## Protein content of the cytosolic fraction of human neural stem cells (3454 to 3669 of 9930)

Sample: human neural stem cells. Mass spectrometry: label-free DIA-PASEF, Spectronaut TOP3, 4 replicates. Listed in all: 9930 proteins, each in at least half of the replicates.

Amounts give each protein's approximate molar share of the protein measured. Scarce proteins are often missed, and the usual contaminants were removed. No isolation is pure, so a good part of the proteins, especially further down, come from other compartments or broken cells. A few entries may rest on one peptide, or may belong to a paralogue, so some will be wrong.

ASPSCR1 (Tether containing UBX domain for GLUT4) [Q9BZE9]: 49 ppm, annotated in: endomembrane system and endoplasmic reticulum
YES1 (Tyrosine-protein kinase Yes) [P07947]: 49 ppm, annotated in: cell membrane and cytoplasm
ERI1 (3'-5' exoribonuclease 1) [Q8IV48]: 49 ppm, annotated in: cytoplasm and nucleus
PELO (Protein pelota homolog) [Q9BRX2]: 49 ppm, annotated in: cytoplasm
TIMMDC1 (Complex I assembly factor TIMMDC1, mitochondrial) [Q9NPL8]: 49 ppm, annotated in: mitochondrion
ARID3A (AT-rich interactive domain-containing protein 3A) [Q99856]: 49 ppm, annotated in: nucleus and cytoplasm
ABL2 (Tyrosine-protein kinase ABL2) [P42684]: 49 ppm, annotated in: cytoplasm and cytoskeleton
CWF19L1 (CWF19-like protein 1) [Q69YN2]: 49 ppm
KLHL20 (Kelch-like protein 20) [Q9Y2M5]: 48 ppm, annotated in: cytoplasm and perinuclear region
STX12 (Syntaxin-12) [Q86Y82]: 48 ppm, annotated in: endosome membrane and Golgi
CRLF3 (Cytokine receptor-like factor 3) [Q8IUI8]: 48 ppm, annotated in: cytoplasm
DCP1B (mRNA-decapping enzyme 1B) [Q8IZD4]: 48 ppm, annotated in: cytoplasm and nucleus
ERGIC3 (Endoplasmic reticulum-Golgi intermediate compartment protein 3) [Q9Y282]: 48 ppm, annotated in: endoplasmic reticulum and Golgi
NOL6 (Nucleolar protein 6) [Q9H6R4]: 48 ppm, annotated in: nucleus and nucleolus
PRKAG1 (5'-AMP-activated protein kinase subunit gamma-1) [P54619]: 48 ppm
NOL7 (U3 small nucleolar RNA-associated protein NOL7) [Q9UMY1]: 48 ppm, annotated in: nucleus and nucleolus
PPAN (Suppressor of SWI4 1 homolog) [Q9NQ55]: 48 ppm, annotated in: nucleus and nucleolus
ZMYM4 (Zinc finger MYM-type protein 4) [Q5VZL5]: 48 ppm
ABHD11 (sn-1-specific diacylglycerol lipase ABHD11) [Q8NFV4]: 48 ppm, annotated in: mitochondrion
IQGAP3 (Ras GTPase-activating-like protein IQGAP3) [Q86VI3]: 48 ppm
PCDH7 (Protocadherin-7) [O60245]: 48 ppm, annotated in: cell membrane
PRPF38A (Pre-mRNA-splicing factor 38A) [Q8NAV1]: 48 ppm, annotated in: nucleus
RANBP17 (Ran-binding protein 17) [Q9H2T7]: 48 ppm, annotated in: cytoplasm and nucleus
GRID2IP (Delphilin) [A4D2P6]: 48 ppm, annotated in: postsynaptic cell membrane
SINHCAF (SIN3-HDAC complex-associated factor) [Q9NP50]: 48 ppm, annotated in: nucleus
TMEM35A (Novel acetylcholine receptor chaperone) [Q53FP2]: 48 ppm, annotated in: peroxisome and cytoplasmic vesicle
GPALPP1 (GPALPP motifs-containing protein 1) [Q8IXQ4]: 48 ppm
LMCD1 (LIM and cysteine-rich domains protein 1) [Q9NZU5]: 48 ppm, annotated in: cytoplasm and nucleus
NOP53 (Ribosome biogenesis protein NOP53) [Q9NZM5]: 48 ppm, annotated in: nucleus and nucleolus
MED22 (Mediator of RNA polymerase II transcription subunit 22) [Q15528]: 48 ppm, annotated in: nucleus
FSD1 (Fibronectin type III and SPRY domain-containing protein 1) [Q9BTV5]: 48 ppm, annotated in: cytoplasm and cytoskeleton
GLI3 (Transcriptional activator GLI3) [P10071]: 48 ppm, annotated in: nucleus and cytoplasm
MCAT (Malonyl-CoA-acyl carrier protein transacylase, mitochondrial) [Q8IVS2]: 48 ppm, annotated in: mitochondrion
METTL5 (rRNA N(6)-adenosine-methyltransferase METTL5) [Q9NRN9]: 48 ppm, annotated in: nucleus and presynapse
TDRKH (Tudor and KH domain-containing protein) [Q9Y2W6]: 48 ppm, annotated in: cytoplasm and mitochondrion
TTF1 (Transcription termination factor 1) [Q15361]: 48 ppm, annotated in: nucleus and nucleolus
MRPL50 (Large ribosomal subunit protein mL50) [Q8N5N7]: 48 ppm, annotated in: mitochondrion
PCYT1A (Choline-phosphate cytidylyltransferase A) [P49585]: 48 ppm, annotated in: cytoplasm and cytosol
RRAS2 (Ras-related protein R-Ras2) [P62070]: 48 ppm, annotated in: cell membrane and Golgi
RSBN1 (Lysine-specific demethylase 9) [Q5VWQ0]: 48 ppm, annotated in: nucleus
MAPK8IP3 (C-Jun-amino-terminal kinase-interacting protein 3) [Q9UPT6]: 48 ppm, annotated in: cytoplasm and Golgi
PNPLA6 (Patatin-like phospholipase domain-containing protein 6) [Q8IY17]: 48 ppm, annotated in: endoplasmic reticulum
NRF1 (Nuclear respiratory factor 1) [Q16656]: 48 ppm, annotated in: nucleus
LZIC (Protein LZIC) [Q8WZA0]: 48 ppm
POLE3 (DNA polymerase epsilon subunit 3) [Q9NRF9]: 48 ppm, annotated in: nucleus
TMTC3 (Protein O-mannosyl-transferase TMTC3) [Q6ZXV5]: 48 ppm, annotated in: membrane and endoplasmic reticulum
IGDCC3 (Immunoglobulin superfamily DCC subclass member 3) [Q8IVU1]: 48 ppm, annotated in: membrane
NR6A1 (Nuclear receptor subfamily 6 group A member 1) [Q15406]: 48 ppm, annotated in: nucleus
WASF3 (Actin-binding protein WASF3) [Q9UPY6]: 48 ppm, annotated in: cytoplasm and cytoskeleton
ELP2 (Elongator complex protein 2) [Q6IA86]: 48 ppm, annotated in: cytoplasm and nucleus
FASTKD2 (FAST kinase domain-containing protein 2, mitochondrial) [Q9NYY8]: 48 ppm, annotated in: mitochondrion
FBN2 (Fibrillin-2) [P35556]: 48 ppm, annotated in: secreted and extracellular space
SLC11A2 (Natural resistance-associated macrophage protein 2) [P49281]: 48 ppm, annotated in: early endosome membrane and apical cell membrane
NDUFA7 (NADH dehydrogenase [ubiquinone] 1 alpha subcomplex subunit 7) [O95182]: 48 ppm, annotated in: mitochondrion
SLC25A22 (Mitochondrial glutamate carrier 1) [Q9H936]: 48 ppm, annotated in: mitochondrion
UAP1 (UDP-N-acetylhexosamine pyrophosphorylase) [Q16222]: 48 ppm, annotated in: cytoplasm and cytosol
UBTF (Nucleolar transcription factor 1) [P17480]: 47 ppm, annotated in: nucleus and nucleolus
NCS1 (Neuronal calcium sensor 1) [P62166]: 47 ppm, annotated in: Golgi and postsynaptic density
COG8 (Conserved oligomeric Golgi complex subunit 8) [Q96MW5]: 47 ppm, annotated in: Golgi
EHBP1 (EH domain-binding protein 1) [Q8NDI1]: 47 ppm, annotated in: cytoplasm and membrane
RBIS (Ribosomal biogenesis factor) [Q8N0T1]: 47 ppm, annotated in: nucleus and nucleolus
CDV3 (Protein CDV3 homolog) [Q9UKY7]: 47 ppm, annotated in: cytoplasm
LGALS1 (Galectin-1) [P09382]: 47 ppm, annotated in: secreted and extracellular space
RDH13 (Retinol dehydrogenase 13) [Q8NBN7]: 47 ppm, annotated in: mitochondrion
MRPS5 (Small ribosomal subunit protein uS5m) [P82675]: 47 ppm, annotated in: mitochondrion
NDUFAF7 (Protein arginine methyltransferase NDUFAF7, mitochondrial) [Q7L592]: 47 ppm, annotated in: mitochondrion
MPI (Mannose-6-phosphate isomerase) [P34949]: 47 ppm, annotated in: cytoplasm
FNBP4 (Formin-binding protein 4) [Q8N3X1]: 47 ppm
ATG7 (Ubiquitin-like modifier-activating enzyme ATG7) [O95352]: 47 ppm, annotated in: cytoplasm and preautophagosomal structure
ATP1A2 (Sodium/potassium-transporting ATPase subunit alpha-2) [P50993]: 47 ppm, annotated in: membrane and cell membrane
ARHGAP5 (Rho GTPase-activating protein 5) [Q13017]: 47 ppm, annotated in: cytoplasm and cell membrane
VPS39 (Vam6/Vps39-like protein) [Q96JC1]: 47 ppm, annotated in: cytoplasm and lysosome
COX7B (Cytochrome c oxidase subunit 7B, mitochondrial) [P24311]: 47 ppm, annotated in: mitochondrion
SMAD4 (Mothers against decapentaplegic homolog 4) [Q13485]: 47 ppm, annotated in: cytoplasm and nucleus
GOLM2 (Protein GOLM2) [Q6P4E1]: 47 ppm, annotated in: membrane
GXYLT1 (Glucoside xylosyltransferase 1) [Q4G148]: 47 ppm, annotated in: membrane
NFS1 (Cysteine desulfurase) [Q9Y697]: 47 ppm, annotated in: mitochondrion and cytoplasm
PACS1 (Phosphofurin acidic cluster sorting protein 1) [Q6VY07]: 47 ppm, annotated in: Golgi
CHMP5 (Charged multivesicular body protein 5) [Q9NZZ3]: 47 ppm, annotated in: cytoplasm and cytosol
ADAM17 (Disintegrin and metalloproteinase domain-containing protein 17) [P78536]: 47 ppm, annotated in: cell membrane
CLN5 (Bis(monoacylglycero)phosphate synthase CLN5) [O75503]: 47 ppm, annotated in: lysosome and membrane
PTDSS1 (Phosphatidylserine synthase 1) [P48651]: 47 ppm, annotated in: endoplasmic reticulum
TRABD (TraB domain-containing protein) [Q9H4I3]: 47 ppm
AKT1 (RAC-alpha serine/threonine-protein kinase) [P31749]: 47 ppm, annotated in: cytoplasm and nucleus
MT-ND3 (NADH-ubiquinone oxidoreductase chain 3) [P03897]: 47 ppm, annotated in: mitochondrion
ATXN3 (Ataxin-3) [P54252]: 47 ppm, annotated in: nucleus and lysosome
ABR (Active breakpoint cluster region-related protein) [Q12979]: 47 ppm, annotated in: cell projection and dendritic spine
RMDN3 (Regulator of microtubule dynamics protein 3) [Q96TC7]: 47 ppm, annotated in: mitochondrion and cytoplasm
ZBTB25 (Zinc finger and BTB domain-containing protein 25) [P24278]: 47 ppm, annotated in: nucleus
POP7 (Ribonuclease P protein subunit p20) [O75817]: 47 ppm, annotated in: nucleus and nucleolus
TSPAN15 (Tetraspanin-15) [O95858]: 47 ppm, annotated in: cell membrane and late endosome membrane
BAD (Bcl2-associated agonist of cell death) [Q92934]: 47 ppm, annotated in: mitochondrion and cytoplasm
NFYB (Nuclear transcription factor Y subunit beta) [P25208]: 47 ppm, annotated in: nucleus
COX5B (Cytochrome c oxidase subunit 5B, mitochondrial) [P10606]: 47 ppm, annotated in: mitochondrion
ZNF609 (Zinc finger protein 609) [O15014]: 47 ppm, annotated in: nucleus
POMK (Protein O-mannose kinase) [Q9H5K3]: 47 ppm, annotated in: endoplasmic reticulum
ERBIN (Erbin) [Q96RT1]: 47 ppm, annotated in: cell junction and hemidesmosome
RAF1 (RAF proto-oncogene serine/threonine-protein kinase) [P04049]: 46 ppm, annotated in: cytoplasm and cell membrane
MASTL (Serine/threonine-protein kinase greatwall) [Q96GX5]: 46 ppm, annotated in: cytoplasm and cytoskeleton
SFT2D2 (Vesicle transport protein SFT2B) [O95562]: 46 ppm, annotated in: membrane
PPP1R14B (Protein phosphatase 1 regulatory subunit 14B) [Q96C90]: 46 ppm, annotated in: cytoplasm
ATL1 (Atlastin-1) [Q8WXF7]: 46 ppm, annotated in: endoplasmic reticulum and Golgi
TBRG4 (FAST kinase domain-containing protein 4) [Q969Z0]: 46 ppm, annotated in: mitochondrion
CEP97 (Centrosomal protein of 97 kDa) [Q8IW35]: 46 ppm, annotated in: cytoplasm and cytoskeleton
SYNGR2 (Synaptogyrin-2) [O43760]: 46 ppm, annotated in: cytoplasmic vesicle membrane and cytoplasmic vesicle
MARCHF5 (E3 ubiquitin-protein ligase MARCHF5) [Q9NX47]: 46 ppm, annotated in: mitochondrion and endoplasmic reticulum
TMEM214 (Transmembrane protein 214) [Q6NUQ4]: 46 ppm, annotated in: endoplasmic reticulum
TMEM165 (Putative divalent cation/proton antiporter TMEM165) [Q9HC07]: 46 ppm, annotated in: Golgi
TMEM70 (Transmembrane protein 70, mitochondrial) [Q9BUB7]: 46 ppm, annotated in: mitochondrion
LAMA1 (Laminin subunit alpha-1) [P25391]: 46 ppm, annotated in: secreted and extracellular space
NT5C3A (Cytosolic 5'-nucleotidase 3A) [Q9H0P0]: 46 ppm, annotated in: cytoplasm and endoplasmic reticulum
PRUNE1 (Exopolyphosphatase PRUNE1) [Q86TP1]: 46 ppm, annotated in: cytoplasm and nucleus
TMED1 (Transmembrane emp24 domain-containing protein 1) [Q13445]: 46 ppm, annotated in: cell membrane and endoplasmic reticulum
LENG1 (Leukocyte receptor cluster member 1) [Q96BZ8]: 46 ppm
VPS51 (Vacuolar protein sorting-associated protein 51 homolog) [Q9UID3]: 46 ppm, annotated in: Golgi and recycling endosome
NDUFA5 (NADH dehydrogenase [ubiquinone] 1 alpha subcomplex subunit 5) [Q16718]: 46 ppm, annotated in: mitochondrion
OVCA2 (Esterase OVCA2) [Q8WZ82]: 46 ppm
CBLB (E3 ubiquitin-protein ligase CBL-B) [Q13191]: 46 ppm, annotated in: cytoplasm
SMIM20 (Small integral membrane protein 20) [Q8N5G0]: 46 ppm, annotated in: mitochondrion and secreted
GRN (Progranulin) [P28799]: 46 ppm, annotated in: secreted and lysosome
MEIS3P2 (Putative homeobox protein Meis3-like 2) [A8K0S8]: 46 ppm, annotated in: nucleus
NT5C3B (7-methylguanosine phosphate-specific 5'-nucleotidase) [Q969T7]: 46 ppm, annotated in: cytoplasm
DDA1 (DET1- and DDB1-associated protein 1) [Q9BW61]: 46 ppm
CCNY (Cyclin-Y) [Q8ND76]: 46 ppm, annotated in: cell membrane and nucleus
MALT1 (Mucosa-associated lymphoid tissue lymphoma translocation protein 1) [Q9UDY8]: 46 ppm, annotated in: cytoplasm and perinuclear region
NLGN3 (Neuroligin-3) [Q9NZ94]: 46 ppm, annotated in: cell membrane and synapse
TMX2 (Thioredoxin-related transmembrane protein 2) [Q9Y320]: 46 ppm, annotated in: endoplasmic reticulum and mitochondrion
LETM2 (LETM1 domain-containing protein LETM2, mitochondrial) [Q2VYF4]: 46 ppm, detected in 3 of 4, annotated in: mitochondrion
SPAST (Spastin) [Q9UBP0]: 46 ppm, annotated in: membrane and endoplasmic reticulum
RMI2 (RecQ-mediated genome instability protein 2) [Q96E14]: 46 ppm, annotated in: nucleus
NEMF (Ribosome quality control complex subunit NEMF) [O60524]: 46 ppm, annotated in: cytoplasm and cytosol
LRRC4B (Leucine-rich repeat-containing protein 4B) [Q9NT99]: 46 ppm, annotated in: membrane and presynaptic cell membrane
ASCC2 (Activating signal cointegrator 1 complex subunit 2) [Q9H1I8]: 46 ppm, annotated in: nucleus
NAA30 (N-alpha-acetyltransferase 30) [Q147X3]: 46 ppm, annotated in: cytoplasm and nucleus
KIF2C (Kinesin-like protein KIF2C) [Q99661]: 46 ppm, annotated in: cytoplasm and cytoskeleton
LEMD2 (LEM domain-containing protein 2) [Q8NC56]: 46 ppm, annotated in: nucleus and cytoplasm
AGTRAP (Type-1 angiotensin II receptor-associated protein) [Q6RW13]: 46 ppm, annotated in: endoplasmic reticulum and Golgi
DNAJC17 (DnaJ homolog subfamily C member 17) [Q9NVM6]: 46 ppm, annotated in: cytoplasm and nucleus
PPP1R2 (Protein phosphatase inhibitor 2) [P41236]: 46 ppm
TUBGCP4 (Gamma-tubulin complex component 4) [Q9UGJ1]: 46 ppm, annotated in: cytoplasm and cytoskeleton
ELOA (Elongin-A) [Q14241]: 46 ppm, annotated in: nucleus
RPS4Y1 (Small ribosomal subunit protein eS4, Y isoform 1) [P22090]: 46 ppm
GBA1 (Lysosomal acid glucosylceramidase) [P04062]: 46 ppm, annotated in: lysosome
NAPG (Gamma-soluble NSF attachment protein) [Q99747]: 46 ppm, annotated in: membrane and Golgi
PLXNA1 (Plexin-A1) [Q9UIW2]: 46 ppm, annotated in: cell membrane
TPMT (Thiopurine S-methyltransferase) [P51580]: 46 ppm, annotated in: cytoplasm
NUDT9 (ADP-ribose pyrophosphatase, mitochondrial) [Q9BW91]: 46 ppm, annotated in: mitochondrion
NYAP1 (Neuronal tyrosine-phosphorylated phosphoinositide-3-kinase adapter 1) [Q6ZVC0]: 46 ppm
POLR3F (DNA-directed RNA polymerase III subunit RPC6) [Q9H1D9]: 46 ppm, annotated in: nucleus
EPM2AIP1 (EPM2A-interacting protein 1) [Q7L775]: 46 ppm, annotated in: endoplasmic reticulum
PALM2AKAP2 (PALM2-AKAP2 fusion protein) [Q9Y2D5]: 46 ppm, annotated in: apical cell membrane
EXT2 (Exostosin-2) [Q93063]: 46 ppm, annotated in: Golgi and endoplasmic reticulum
BAG2 (BAG family molecular chaperone regulator 2) [O95816]: 46 ppm
CCN1 (CCN family member 1) [O00622]: 46 ppm, annotated in: secreted
RBMX2 (RNA-binding motif protein, X-linked 2) [Q9Y388]: 46 ppm, annotated in: nucleus
RPP40 (Ribonuclease P protein subunit p40) [O75818]: 46 ppm, annotated in: nucleus and nucleolus
RPS6KA1 (Ribosomal protein S6 kinase alpha-1) [Q15418]: 46 ppm, annotated in: nucleus and cytoplasm
CCNK (Cyclin-K) [O75909]: 46 ppm, annotated in: nucleus
ATP6AP2 (Renin receptor) [O75787]: 46 ppm, annotated in: endoplasmic reticulum and lysosome
GPC3 (Glypican-3) [P51654]: 46 ppm, annotated in: cell membrane
CCS (Copper chaperone for superoxide dismutase) [O14618]: 46 ppm, annotated in: cytoplasm
KIF1B (Kinesin-like protein KIF1B) [O60333]: 46 ppm, annotated in: cytoplasm and cytoskeleton
DDX39A (ATP-dependent RNA helicase DDX39A) [O00148]: 45 ppm, annotated in: nucleus and cytoplasm
AAAS (Aladin) [Q9NRG9]: 45 ppm, annotated in: nucleus and nuclear pore complex
NAA25 (N-alpha-acetyltransferase 25, NatB auxiliary subunit) [Q14CX7]: 45 ppm, annotated in: cytoplasm
CLU (Clusterin) [P10909]: 45 ppm, annotated in: secreted and cytoplasm
UFSP2 (Ufm1-specific protease 2) [Q9NUQ7]: 45 ppm, annotated in: endoplasmic reticulum and cytoplasm
CWC22 (Pre-mRNA-splicing factor CWC22 homolog) [Q9HCG8]: 45 ppm, annotated in: nucleus
DCLK1 (Serine/threonine-protein kinase DCLK1) [O15075]: 45 ppm
GARIN5B (Golgi-associated RAB2 interactor protein 5B) [Q8N5Q1]: 45 ppm
MRPL48 (Large ribosomal subunit protein mL48) [Q96GC5]: 45 ppm, annotated in: mitochondrion
FN3KRP (Ketosamine-3-kinase) [Q9HA64]: 45 ppm
SLC39A6 (Zinc transporter ZIP6) [Q13433]: 45 ppm, annotated in: cell membrane and cell projection
PRORP (Mitochondrial ribonuclease P catalytic subunit) [O15091]: 45 ppm, annotated in: mitochondrion
BCS1L (Mitochondrial chaperone BCS1) [Q9Y276]: 45 ppm, annotated in: mitochondrion
MAN2A1 (Alpha-mannosidase 2) [Q16706]: 45 ppm, annotated in: Golgi
CRAT (Carnitine O-acetyltransferase) [P43155]: 45 ppm, annotated in: endoplasmic reticulum and peroxisome
HOMER3 (Homer protein homolog 3) [Q9NSC5]: 45 ppm, annotated in: cytoplasm and postsynaptic density
PRKACA (cAMP-dependent protein kinase catalytic subunit alpha) [P17612]: 45 ppm, annotated in: cytoplasm and cell membrane
MTA3 (Metastasis-associated protein MTA3) [Q9BTC8]: 45 ppm, annotated in: nucleus and cytoplasm
NBN (Nibrin) [O60934]: 45 ppm, annotated in: nucleus and chromosome
MT-ND6 (NADH-ubiquinone oxidoreductase chain 6) [P03923]: 45 ppm, annotated in: mitochondrion
TARS3 (Threonine--tRNA ligase 2, cytoplasmic) [A2RTX5]: 45 ppm, annotated in: cytoplasm and nucleus
GTPBP8 (GTP-binding protein 8) [Q8N3Z3]: 45 ppm
RPRD2 (Regulation of nuclear pre-mRNA domain-containing protein 2) [Q5VT52]: 45 ppm
ODR4 (Protein odr-4 homolog) [Q5SWX8]: 45 ppm, annotated in: membrane
MPP2 (MAGUK p55 subfamily member 2) [Q14168]: 45 ppm, annotated in: cytoplasm and cytoskeleton
SIPA1 (Signal-induced proliferation-associated protein 1) [Q96FS4]: 45 ppm, annotated in: nucleus and cytoplasm
GSTZ1 (Maleylacetoacetate isomerase) [O43708]: 45 ppm, annotated in: cytoplasm
KLHL22 (Kelch-like protein 22) [Q53GT1]: 45 ppm, annotated in: cytoplasm and cytosol
TONSL (Tonsoku-like protein) [Q96HA7]: 45 ppm, annotated in: nucleus and chromosome
RRM2B (Ribonucleoside-diphosphate reductase subunit M2 B) [Q7LG56]: 45 ppm, annotated in: cytoplasm and nucleus
CDC25C (M-phase inducer phosphatase 3) [P30307]: 45 ppm, annotated in: nucleus
TMEM67 (Meckelin) [Q5HYA8]: 45 ppm, annotated in: cell membrane and endoplasmic reticulum
ZYG11B (Protein zyg-11 homolog B) [Q9C0D3]: 45 ppm, annotated in: cytoplasm
HSPB1 (Heat shock protein beta-1) [P04792]: 45 ppm, annotated in: cytoplasm and nucleus
MTARC1 (Mitochondrial amidoxime-reducing component 1) [Q5VT66]: 45 ppm, annotated in: mitochondrion and membrane
MTMR1 (Phosphatidylinositol-3-phosphate phosphatase MTMR1) [Q13613]: 45 ppm, annotated in: cell membrane and cytoplasm
NOB1 (RNA-binding protein NOB1) [Q9ULX3]: 45 ppm, annotated in: nucleus
WWP2 (NEDD4-like E3 ubiquitin-protein ligase WWP2) [O00308]: 45 ppm, annotated in: nucleus
BRMS1L (Breast cancer metastasis-suppressor 1-like protein) [Q5PSV4]: 45 ppm, annotated in: nucleus
WDR33 (pre-mRNA 3' end processing protein WDR33) [Q9C0J8]: 45 ppm, annotated in: nucleus
PEX19 (Peroxisomal biogenesis factor 19) [P40855]: 45 ppm, annotated in: cytoplasm and peroxisome
SLC7A5 (Large neutral amino acids transporter small subunit 1) [Q01650]: 45 ppm, annotated in: apical cell membrane and cell membrane
COLEC12 (Collectin-12) [Q5KU26]: 45 ppm, annotated in: membrane
DIS3L2 (DIS3-like exonuclease 2) [Q8IYB7]: 45 ppm, annotated in: cytoplasm and p-body
SSBP2 (Single-stranded DNA-binding protein 2) [P81877]: 45 ppm, annotated in: nucleus
IFT140 (Intraflagellar transport protein 140 homolog) [Q96RY7]: 45 ppm, annotated in: cytoplasm and cytoskeleton
TTLL4 (Tubulin monoglutamylase TTLL4) [Q14679]: 45 ppm, annotated in: cytoplasm and cell projection
INF2 (Inverted formin-2) [Q27J81]: 45 ppm, annotated in: cytoplasm and perinuclear region
RALGAPB (Ral GTPase-activating protein subunit beta) [Q86X10]: 45 ppm
GOPC (Golgi-associated PDZ and coiled-coil motif-containing protein) [Q9HD26]: 45 ppm, annotated in: cytoplasm and Golgi
WRAP53 (Telomerase Cajal body protein 1) [Q9BUR4]: 45 ppm, annotated in: nucleus and cajal body
NOTCH3 (Neurogenic locus notch homolog protein 3) [Q9UM47]: 45 ppm, annotated in: cell membrane and nucleus
NXT1 (NTF2-related export protein 1) [Q9UKK6]: 45 ppm, annotated in: nucleus and cytoplasm
TGOLN2 (Trans-Golgi network integral membrane protein 2) [O43493]: 45 ppm, annotated in: cell membrane and Golgi